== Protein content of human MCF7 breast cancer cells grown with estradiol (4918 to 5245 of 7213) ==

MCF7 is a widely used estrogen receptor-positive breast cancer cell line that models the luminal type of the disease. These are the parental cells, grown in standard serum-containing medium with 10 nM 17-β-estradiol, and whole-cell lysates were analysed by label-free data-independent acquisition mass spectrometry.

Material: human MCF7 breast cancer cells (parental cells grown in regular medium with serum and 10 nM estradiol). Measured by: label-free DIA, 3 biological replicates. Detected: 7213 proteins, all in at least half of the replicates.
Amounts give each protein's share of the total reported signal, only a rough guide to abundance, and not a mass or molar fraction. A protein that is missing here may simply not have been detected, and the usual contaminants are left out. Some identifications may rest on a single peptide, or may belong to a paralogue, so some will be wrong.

Rank	Gene	Protein	Amount (ppm)
4918	PCP4	Calmodulin regulator protein PCP4	12
4919	MED13	Mediator of RNA polymerase II transcription subunit 13	12
4920	DNAJB2	DnaJ homolog subfamily B member 2	12
4921	TGFBRAP1	Transforming growth factor-beta receptor-associated protein 1	12
4922	SPHK1	Sphingosine kinase 1	12
4923	UTP23	rRNA-processing protein UTP23 homolog	12
4924	RPUSD2	Pseudouridylate synthase RPUSD2	12
4925	APOOL	MICOS complex subunit MIC27	11
4926	GOLIM4	Golgi integral membrane protein 4	11
4927	RLIG1	RNA ligase 1	11
4928	CXXC1	CXXC-type zinc finger protein 1	11
4929	RBKS	Ribokinase	11
4930	MAGED1	Melanoma-associated antigen D1	11
4931	SAMD4B	Protein Smaug homolog 2	11
4932	PIP4K2B	Phosphatidylinositol 5-phosphate 4-kinase type-2 beta	11
4933	PARL	Presenilin-associated rhomboid-like protein, mitochondrial	11
4934	TRMT11	tRNA (guanine(10)-N(2))-methyltransferase TRMT11	11
4935	ZNF703	Zinc finger protein 703	11
4936	ZFAND3	AN1-type zinc finger protein 3	11
4937	CRIPT	Cysteine-rich PDZ-binding protein	11
4938	ZC3H7B	Zinc finger CCCH domain-containing protein 7B	11
4939	GLT8D1	Glycosyltransferase 8 domain-containing protein 1	11
4940	TAF6L	TAF6-like RNA polymerase II p300/CBP-associated factor-associated factor 65 kDa subunit 6L	11
4941	TENM3	Teneurin-3	11
4942	NIT1	Deaminated glutathione amidase	11
4943	MTHFSD	Methenyltetrahydrofolate synthase domain-containing protein	11
4944	TMEM245	Transmembrane protein 245	11
4945	COQ7	NADPH-dependent 3-demethoxyubiquinone 3-hydroxylase, mitochondrial	11
4946	MIOS	GATOR2 complex protein MIOS	11
4947	SCRN3	Secernin-3	11
4948	IPO13	Importin-13	11
4949	ITPR1	Inositol 1,4,5-trisphosphate-gated calcium channel ITPR1	11
4950	LDHD	Probable D-lactate dehydrogenase, mitochondrial	11
4951	DPY19L1	Probable C-mannosyltransferase DPY19L1	11
4952	CDC42EP1	Cdc42 effector protein 1	11
4953	CTTNBP2NL	CTTNBP2 N-terminal-like protein	11
4954	CBR4	3-oxoacyl-[acyl-carrier-protein] reductase	11
4955	DPY19L4	Probable C-mannosyltransferase DPY19L4	11
4956	EML2	Echinoderm microtubule-associated protein-like 2	11
4957	FHIP2A	FHF complex subunit HOOK interacting protein 2A	11
4958	ESS2	Splicing factor ESS-2 homolog	11
4959	REL	Proto-oncogene c-Rel	11
4960	AP4M1	AP-4 complex subunit mu-1	11
4961	DHX32	Putative pre-mRNA-splicing factor ATP-dependent RNA helicase DHX32	11
4962	ANKLE2	Ankyrin repeat and LEM domain-containing protein 2	11
4963	PIK3C2B	Phosphatidylinositol 4-phosphate 3-kinase C2 domain-containing subunit beta	11
4964	FN3K	Fructosamine-3-kinase	11
4965	EIF1B	Eukaryotic translation initiation factor 1b	11
4966	FOXA1	Hepatocyte nuclear factor 3-alpha	11
4967	RNASET2	Ribonuclease T2	11
4968	FZD6	Frizzled-6	11
4969	CRYBG1	Beta/gamma crystallin domain-containing protein 1	11
4970	MTRR	Methionine synthase reductase	11
4971	NUF2	Kinetochore protein Nuf2	11
4972	TXNL4B	Thioredoxin-like protein 4B	11
4973	ARL14EP	ARL14 effector protein	11
4974	TRIM11	E3 ubiquitin-protein ligase TRIM11	11
4975	ISCA1	Iron-sulfur cluster assembly 1 homolog, mitochondrial	11
4976	SLC27A2	Long-chain fatty acid transport protein 2	11
4977	DTL	Denticleless protein homolog	11
4978	RFX1	MHC class II regulatory factor RFX1	11
4979	MTARC2	Mitochondrial amidoxime reducing component 2	11
4980	ZNF185	Zinc finger protein 185	11
4981	CHUK	Inhibitor of nuclear factor kappa-B kinase subunit alpha	11
4982	GPR108	Protein GPR108	11
4983	SPAG1	Sperm-associated antigen 1	11
4984	TMEM68	DGAT1/2-independent enzyme synthesizing storage lipids	11
4985	STARD7	StAR-related lipid transfer protein 7, mitochondrial	11
4986	SGSH	N-sulphoglucosamine sulphohydrolase	11
4987	NIPBL	Nipped-B-like protein	11
4988	UXS1	UDP-glucuronic acid decarboxylase 1	11
4989	MCM3AP	Germinal-center associated nuclear protein	11
4990	FRA10AC1	Protein FRA10AC1	11
4991	EAPP	E2F-associated phosphoprotein	11
4992	NDRG1	Protein NDRG1	11
4993	RABGAP1L	Rab GTPase-activating protein 1-like	11
4994	MRPL50	Large ribosomal subunit protein mL50	11
4995	REEP3	Receptor expression-enhancing protein 3	11
4996	SYTL1	Synaptotagmin-like protein 1	11
4997	MICALL2	MICAL-like protein 2	11
4998	DUSP11	RNA/RNP complex-1-interacting phosphatase	11
4999	RBIS	Ribosomal biogenesis factor	11
5000	MPZL1	Myelin protein zero-like protein 1	11
5001	RNASEH1	Ribonuclease H1	11
5002	KMT2A	Histone-lysine N-methyltransferase 2A	11
5003	MED6	Mediator of RNA polymerase II transcription subunit 6	11
5004	SCLY	Selenocysteine lyase	11
5005	IKBIP	Inhibitor of nuclear factor kappa-B kinase-interacting protein	11
5006	MRFAP1L2	MORF4 family associated protein 1 like 2	11
5007	SRR	Serine racemase	11
5008	NEMP1	Nuclear envelope integral membrane protein 1	11
5009	UNK	RING finger protein unkempt homolog	11
5010	GCHFR	GTP cyclohydrolase 1 feedback regulatory protein	11
5011	KBTBD7	Kelch repeat and BTB domain-containing protein 7	11
5012	POLR1F	DNA-directed RNA polymerase I subunit RPA43	11
5013	UACA	Uveal autoantigen with coiled-coil domains and ankyrin repeats	11
5014	COMMD7	COMM domain-containing protein 7	11
5015	ZNRF2	E3 ubiquitin-protein ligase ZNRF2	11
5016	UBR3	E3 ubiquitin-protein ligase UBR3	11
5017	NMNAT1	Nicotinamide/nicotinic acid mononucleotide adenylyltransferase 1	11
5018	HEMK2	Methyltransferase HEMK2	11
5019	PGGT1B	Geranylgeranyl transferase type-1 subunit beta	11
5020	EXOC8	Exocyst complex component 8	11
5021	MIF4GD	MIF4G domain-containing protein	11
5022	CCNL1	Cyclin-L1	11
5023	TTC13	Tetratricopeptide repeat protein 13	11
5024	UBXN6	UBX domain-containing protein 6	11
5025	RPP14	Ribonuclease P protein subunit p14	11
5026	RECQL5	ATP-dependent DNA helicase Q5	11
5027	TAF9B	Transcription initiation factor TFIID subunit 9B	11
5028	ALDH1L2	Mitochondrial 10-formyltetrahydrofolate dehydrogenase	11
5029	ACSF2	Medium-chain acyl-CoA ligase ACSF2, mitochondrial	11
5030	NEPRO	Nucleolus and neural progenitor protein	11
5031	STX18	Syntaxin-18	11
5032	C6orf47	Uncharacterized protein C6orf47	11
5033	UBE2F	NEDD8-conjugating enzyme UBE2F	11
5034	PHLDA2	Pleckstrin homology-like domain family A member 2	11
5035	ZSWIM8	Zinc finger SWIM domain-containing protein 8	11
5036	ZNF346	Zinc finger protein 346	11
5037	SPEN	Msx2-interacting protein	11
5038	HIBADH	3-hydroxyisobutyrate dehydrogenase, mitochondrial	11
5039	LATS1	Serine/threonine-protein kinase LATS1	11
5040	ARFRP1	ADP-ribosylation factor-related protein 1	11
5041	CIT	Citron Rho-interacting kinase	11
5042	UTP6	U3 small nucleolar RNA-associated protein 6 homolog	11
5043	IRF6	Interferon regulatory factor 6	11
5044	NEO1	Neogenin	11
5045	CMTM6	CKLF-like MARVEL transmembrane domain-containing protein 6	11
5046	YEATS4	YEATS domain-containing protein 4	11
5047	ATP5IF1	ATPase inhibitor, mitochondrial	11
5048	AGGF1	Angiogenic factor with G patch and FHA domains 1	11
5049	SLC39A7	Zinc transporter SLC39A7	11
5050	NUDT6	Nucleoside diphosphate-linked moiety X motif 6	11
5051	AP4E1	AP-4 complex subunit epsilon-1	11
5052	MFN2	Mitofusin-2	11
5053	LRRC41	Leucine-rich repeat-containing protein 41	10
5054	PBX1	Pre-B-cell leukemia transcription factor 1	10
5055	SASS6	Spindle assembly abnormal protein 6 homolog	10
5056	AKAP10	A-kinase anchor protein 10, mitochondrial	10
5057	LRP10	Low-density lipoprotein receptor-related protein 10	10
5058	FAR1	Fatty acyl-CoA reductase 1	10
5059	NR2F2	COUP transcription factor 2	10
5060	PRR15L	Proline-rich protein 15-like protein	10
5061	NRDE2	Nuclear exosome regulator NRDE2	10
5062	FCF1	rRNA-processing protein FCF1 homolog	10
5063	ASPH	Aspartyl/asparaginyl beta-hydroxylase	10
5064	SLC4A7	Anion exchange protein	10
5065	MGAT2	Alpha-1,6-mannosyl-glycoprotein 2-beta-N-acetylglucosaminyltransferase	10
5066	PXMP2	Peroxisomal membrane protein 2	10
5067	SRCAP	Helicase SRCAP	10
5068	ANO10	Anoctamin-10	10
5069	NARF	Nuclear prelamin A recognition factor	10
5070	CD63	CD63 antigen	10
5071	TTL	Tubulin--tyrosine ligase	10
5072	KLC4	Kinesin light chain 4	10
5073	OBI1	ORC ubiquitin ligase 1	10
5074	ALG3	Dol-P-Man:Man(5)GlcNAc(2)-PP-Dol alpha-1,3-mannosyltransferase	10
5075	TOM1L2	TOM1-like protein 2	10
5076	LARP1B	La-related protein 1B	10
5077	SLC25A12	Electrogenic aspartate/glutamate antiporter SLC25A12, mitochondrial	10
5078	SLC9A1	Sodium/hydrogen exchanger 1	10
5079	KIF15	Kinesin-like protein KIF15	10
5080	ELP6	Elongator complex protein 6	10
5081	TMEM126B	Complex I assembly factor TMEM126B, mitochondrial	10
5082	RALGAPA1	Ral GTPase-activating protein subunit alpha-1	10
5083	AMD1	S-adenosylmethionine decarboxylase proenzyme	10
5084	DIP2C	Disco-interacting protein 2 homolog C	10
5085	CNPY2	Protein canopy homolog 2	10
5086	PALM	Paralemmin-1	10
5087	GCAT	2-amino-3-ketobutyrate coenzyme A ligase, mitochondrial	10
5088	SLC7A6	Y+L amino acid transporter 2	10
5089	MSL1	Male-specific lethal 1 homolog	10
5090	ZCCHC17	Zinc finger CCHC domain-containing protein 17	10
5091	SNX7	Sorting nexin-7	10
5092	EXT2	Exostosin-2	10
5093	RAPGEFL1	Rap guanine nucleotide exchange factor-like 1	10
5094	NCK2	Cytoplasmic protein NCK2	10
5095	CTSZ	Cathepsin Z	10
5096	CHP1	Calcineurin B homologous protein 1	10
5097	NXT2	NTF2-related export protein 2	10
5098	ALG11	GDP-Man:Man(3)GlcNAc(2)-PP-Dol alpha-1,2-mannosyltransferase	10
5099	NAA16	N-alpha-acetyltransferase 16, NatA auxiliary subunit	10
5100	ARHGDIB	Rho GDP-dissociation inhibitor 2	10
5101	CEP170B	Centrosomal protein of 170 kDa protein B	10
5102	AZI2	5-azacytidine-induced protein 2	10
5103	NMRK1	Nicotinamide riboside kinase 1	10
5104	TJAP1	Tight junction-associated protein 1	10
5105	CWC25	Pre-mRNA-splicing factor CWC25 homolog	10
5106	NOL12	Nucleolar protein 12	10
5107	CD44	CD44 antigen	10
5108	NME6	Nucleoside diphosphate kinase 6	10
5109	MAP4K3	Mitogen-activated protein kinase kinase kinase kinase 3	10
5110	C11orf54	Ester hydrolase C11orf54	10
5111	VARS2	Valine--tRNA ligase, mitochondrial	10
5112	HIP1	Huntingtin-interacting protein 1	10
5113	CDKN1B	Cyclin-dependent kinase inhibitor 1B	10
5114	FARP2	FERM, ARHGEF and pleckstrin domain-containing protein 2	10
5115	PHRF1	PHD and RING finger domain-containing protein 1	10
5116	USP36	Ubiquitin carboxyl-terminal hydrolase 36	10
5117	PLCB4	1-phosphatidylinositol 4,5-bisphosphate phosphodiesterase beta-4	10
5118	BRMS1L	Breast cancer metastasis-suppressor 1-like protein	10
5119	PDE4DIP	Myomegalin	10
5120	FCHO2	F-BAR domain only protein 2	10
5121	PTP4A2	Protein tyrosine phosphatase type IVA 2	10
5122	GDAP2	Ganglioside-induced differentiation-associated protein 2	10
5123	DNALI1	Axonemal dynein light intermediate polypeptide 1	10
5124	MORC3	MORC family CW-type zinc finger protein 3	10
5125	ZCCHC10	Zinc finger CCHC domain-containing protein 10	10
5126	SMIM20	Small integral membrane protein 20	10
5127	TMEM30B	Cell cycle control protein 50B	9.9
5128	DENND4C	DENN domain-containing protein 4C	9.9
5129	NFKBIA	NF-kappa-B inhibitor alpha	9.9
5130	TTC38	Tetratricopeptide repeat protein 38	9.9
5131	MTO1	5-taurinomethyluridine-[tRNA] synthase subunit MTO1, mitochondrial	9.9
5132	KDELR3	ER lumen protein-retaining receptor 3	9.9
5133	INPP4A	Inositol polyphosphate-4-phosphatase type I A	9.9
5134	ADSS1	Adenylosuccinate synthetase isozyme 1	9.9
5135	ERCC4	DNA repair endonuclease XPF	9.9
5136	PXMP4	Peroxisomal membrane protein 4	9.9
5137	FBXO3	F-box only protein 3	9.9
5138	CD58	Lymphocyte function-associated antigen 3	9.9
5139	MALSU1	Mitochondrial assembly of ribosomal large subunit protein 1	9.9
5140	ASAP2	Arf-GAP with SH3 domain, ANK repeat and PH domain-containing protein 2	9.9
5141	ASXL2	Putative Polycomb group protein ASXL2	9.9
5142	MTX3	Metaxin-3	9.9
5143	AJUBA	LIM domain-containing protein ajuba	9.9
5144	TONSL	Tonsoku-like protein	9.8
5145	DENND2D	DENN domain-containing protein 2D	9.8
5146	KDM4A	Lysine-specific demethylase 4A	9.8
5147	ANKRD27	Ankyrin repeat domain-containing protein 27	9.8
5148	SLC39A11	Zinc transporter ZIP11	9.8
5149	MAP1S	Microtubule-associated protein 1S	9.8
5150	IGFBP2	Insulin-like growth factor-binding protein 2	9.8
5151	RYBP	RING1 and YY1-binding protein	9.8
5152	ACTR5	Actin-related protein 5	9.8
5153	UQCC4	Ubiquinol-cytochrome c reductase complex assembly factor 4	9.8
5154	FLCN	Folliculin	9.8
5155	ASB6	Ankyrin repeat and SOCS box protein 6	9.8
5156	MACC1	Metastasis-associated in colon cancer protein 1	9.8
5157	MICAL3	[F-actin]-monooxygenase MICAL3	9.8
5158	FBXO9	F-box only protein 9	9.8
5159	MAP3K7	Mitogen-activated protein kinase kinase kinase 7	9.8
5160	KLHL36	Kelch-like protein 36	9.7
5161	XIAP	E3 ubiquitin-protein ligase XIAP	9.7
5162	BCL7B	B-cell CLL/lymphoma 7 protein family member B	9.7
5163	TUBGCP3	Gamma-tubulin complex component 3	9.7
5164	DIAPH3	Protein diaphanous homolog 3	9.7
5165	PRTFDC1	Phosphoribosyltransferase domain-containing protein 1	9.7
5166	DGKH	Diacylglycerol kinase eta	9.7
5167	EP300	Histone acetyltransferase p300	9.7
5168	NUB1	NEDD8 ultimate buster 1	9.7
5169	METTL15	12S rRNA N(4)-cytidine methyltransferase METTL15	9.6
5170	SOAT1	Sterol O-acyltransferase 1	9.6
5171	DIP2A	Disco-interacting protein 2 homolog A	9.6
5172	LXN	Latexin	9.6
5173	CAMSAP1	Calmodulin-regulated spectrin-associated protein 1	9.6
5174	TENT4B	Terminal nucleotidyltransferase 4B	9.6
5175	RBM15B	Putative RNA-binding protein 15B	9.6
5176	SLC25A30	Kidney mitochondrial carrier protein 1	9.6
5177	TRAPPC10	Trafficking protein particle complex subunit 10	9.6
5178	STK32C	Serine/threonine-protein kinase 32C	9.6
5179	UBXN7	UBX domain-containing protein 7	9.6
5180	POLR3E	DNA-directed RNA polymerase III subunit RPC5	9.6
5181	SELENOO	Protein adenylyltransferase SelO, mitochondrial	9.6
5182	SMAD4	Mothers against decapentaplegic homolog 4	9.6
5183	NAPRT	Nicotinate phosphoribosyltransferase	9.6
5184	ATP5PF	ATP synthase peripheral stalk subunit F6, mitochondrial	9.6
5185	RMND5A	E3 ubiquitin-protein transferase RMND5A	9.5
5186	SHROOM2	Protein Shroom2	9.5
5187	ARHGEF10L	Rho guanine nucleotide exchange factor 10-like protein	9.5
5188	USP34	Ubiquitin carboxyl-terminal hydrolase 34	9.5
5189	CHST14	Carbohydrate sulfotransferase 14	9.5
5190	DYNLT3	Dynein light chain Tctex-type 3	9.5
5191	MSI1	RNA-binding protein Musashi homolog 1	9.5
5192	RUNDC1	RUN domain-containing protein 1	9.5
5193	DOLPP1	Dolichyldiphosphatase 1	9.5
5194	SESN2	Sestrin-2	9.5
5195	UBE2G2	Ubiquitin-conjugating enzyme E2 G2	9.5
5196	HIRIP3	HIRA-interacting protein 3	9.5
5197	AKAP9	A-kinase anchor protein 9	9.5
5198	SPICE1	Spindle and centriole-associated protein 1	9.5
5199	NOS1AP	Carboxyl-terminal PDZ ligand of neuronal nitric oxide synthase protein	9.5
5200	BORCS6	BLOC-1-related complex subunit 6	9.5
5201	VPS50	Syndetin	9.5
5202	SLC25A32	Solute carrier family 25 member 32	9.4
5203	MAN1A1	Mannosyl-oligosaccharide 1,2-alpha-mannosidase IA	9.4
5204	OPLAH	5-oxoprolinase	9.4
5205	LACTB	Serine beta-lactamase-like protein LACTB, mitochondrial	9.4
5206	ZNF318	Zinc finger protein 318	9.4
5207	NOTCH1	Neurogenic locus notch homolog protein 1	9.4
5208	ACTR6	Actin-related protein 6	9.4
5209	BABAM1	BRISC and BRCA1-A complex member 1	9.4
5210	OSBPL1A	Oxysterol-binding protein-related protein 1	9.4
5211	MAP2K6	Dual specificity mitogen-activated protein kinase kinase 6	9.4
5212	FAM234B	Protein FAM234B	9.4
5213	ANGEL2	Protein angel homolog 2	9.4
5214	KIF21A	Kinesin-like protein KIF21A	9.4
5215	RAB24	Ras-related protein Rab-24	9.4
5216	PRKAB1	5'-AMP-activated protein kinase subunit beta-1	9.4
5217	ENTPD2	Ectonucleoside triphosphate diphosphohydrolase 2	9.3
5218	ING5	Inhibitor of growth protein 5	9.3
5219	LRRC8E	Volume-regulated anion channel subunit LRRC8E	9.3
5220	SPTSSB	Serine palmitoyltransferase small subunit B	9.3
5221	COQ8B	Atypical kinase COQ8B, mitochondrial	9.3
5222	WDR91	WD repeat-containing protein 91	9.3
5223	SNAP23	Synaptosomal-associated protein 23	9.3
5224	TP53BP2	Apoptosis-stimulating of p53 protein 2	9.3
5225	FAM98C	Protein FAM98C	9.3
5226	CEP43	Centrosomal protein 43	9.3
5227	RNF13	E3 ubiquitin-protein ligase RNF13	9.3
5228	MAU2	MAU2 chromatid cohesion factor homolog	9.3
5229	IGFBP4	Insulin-like growth factor-binding protein 4	9.3
5230	ADARB1	Double-stranded RNA-specific editase 1	9.2
5231	PARP12	Protein mono-ADP-ribosyltransferase PARP12	9.2
5232	RAB11A	Ras-related protein Rab-11A	9.2
5233	POC5	Centrosomal protein POC5	9.2
5234	RFK	Riboflavin kinase	9.2
5235	NHEJ1	Non-homologous end-joining factor 1	9.2
5236	GXYLT1	Glucoside xylosyltransferase 1	9.2
5237	NUDT19	Acyl-coenzyme A diphosphatase NUDT19	9.2
5238	CRADD	Death domain-containing protein CRADD	9.2
5239	GCC2	GRIP and coiled-coil domain-containing protein 2	9.2
5240	DIAPH2	Protein diaphanous homolog 2	9.2
5241	BLTP3A	Bridge-like lipid transfer protein family member 3A	9.2
5242	ARK2N	Protein ARK2N	9.2
5243	LAMA5	Laminin subunit alpha-5	9.2
5244	QSOX1	Sulfhydryl oxidase 1	9.2
5245	KRTCAP2	Dolichyl-diphosphooligosaccharide--protein glycosyltransferase subunit KCP2	9.2